Large ribosomal subunit protein uL11 (rplK) in Bacillus subtilis [Q06796]

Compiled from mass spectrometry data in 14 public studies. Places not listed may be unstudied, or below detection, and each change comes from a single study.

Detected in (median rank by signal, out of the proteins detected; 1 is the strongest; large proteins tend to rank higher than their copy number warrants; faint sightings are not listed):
* cultured cells: no. 42 of 1700 (8 studies, middle half 22 to 92)
* spores and germinating cells: no. 58 of 1500 (1 study)
* spores: no. 110 of 1500 (2 studies, 97 to 130)

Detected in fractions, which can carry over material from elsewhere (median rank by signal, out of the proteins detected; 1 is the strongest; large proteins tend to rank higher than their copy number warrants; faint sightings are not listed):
* cultured cells, soluble fraction: no. 94 of 1700 (1 study)
* cultured cells, cytosol: no. 160 of 930 (2 studies, 160 to 170)
* cultured cells, culture medium: no. 200 of 1300 (1 study)

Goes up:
* Bacillus subtilis 168 cells grown in LB; ymcA deletion vs (p)ppGpp0 parent, late exponential phase: 1.5-fold (n=4)

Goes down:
* Bacillus subtilis PY79 wild-type cells; 3% ethanol (60 min) vs untreated: 1.8-fold (n=3)
* Bacillus subtilis PY79 cells with clean deletion of rsbRA-rsbS and all other stressosome components; 3% ethanol (60 min) vs untreated, in stressosome deletion strain: 1.6-fold (n=3)
* Bacillus subtilis 168 cells grown in LB; transition phase vs late exponential phase, wild type: 1.9-fold (n=4)